Title: MHR1 (Large ribosomal subunit protein mL67), Saccharomyces cerevisiae

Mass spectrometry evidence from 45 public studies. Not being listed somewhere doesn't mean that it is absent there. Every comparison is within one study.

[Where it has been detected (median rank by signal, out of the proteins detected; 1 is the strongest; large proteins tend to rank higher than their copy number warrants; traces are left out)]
- cultured cells | no. 1900 of 3800 (36 studies, middle half 1500 to 2200)

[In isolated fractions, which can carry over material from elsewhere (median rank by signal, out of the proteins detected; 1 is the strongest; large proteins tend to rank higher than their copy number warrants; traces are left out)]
- cultured cells, mitochondria | no. 290 of 2700 (4 studies, 220 to 410)
- cultured cells, nucleus | no. 820 of 3300 (1 study)
- cultured cells, 3,000 g pellet | no. 1000 of 3900 (1 study)
- cultured cells, 1,000 g pellet | no. 1100 of 3900 (1 study)

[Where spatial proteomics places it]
- mitochondrion | yeast cells

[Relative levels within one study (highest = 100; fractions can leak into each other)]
- fractions of cultured cells: 3,000 g pellet 100, 1,000 g pellet 83, 6,000 g pellet 27

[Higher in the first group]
- ethanol vs glucose as carbon source, wild type [Saccharomyces cerevisiae cells]: 2.7× (n=4)
- oleate vs glucose as carbon source [whole cells of Saccharomyces cerevisiae strain BY4741]: 1.5× (n=4)

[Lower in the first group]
- 2 h recovery vs YPE growth, wild type [Saccharomyces cerevisiae cells]: 1.5× (n=3)
- 10 h vs 0 h in sporulation medium [diploid SK1 budding yeast cells]: 1.5× (n=3)
- desiccated and rehydrated soluble fraction vs total lysate [clarified lysate of Saccharomyces cerevisiae BY4742 cells from log-phase culture]: 1.8× (n=3)

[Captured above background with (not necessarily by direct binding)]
- Prp43-TAP pull-down vs untagged control pull-down [TAP pull-downs from Saccharomyces cerevisiae BY4741 cells grown in YPD]: quantified only in Prp43-TAP (n=4)
- FLAG-tagged Jlp2 pull-down vs HA-tagged Jlp2 control [anti-FLAG pull-downs from Saccharomyces cerevisiae cells]: 10× (n=4)
- Mic60-PA pull-down vs untagged wild-type control [Protein A affinity purifications from Saccharomyces cerevisiae mitochondria]: 4.6× (n=4)
- Phb2-FLAG pull-down vs untagged wild-type control, LDS elution [anti-FLAG pull-downs from lysed mitochondria of Saccharomyces cerevisiae]: 4.9× (n=3)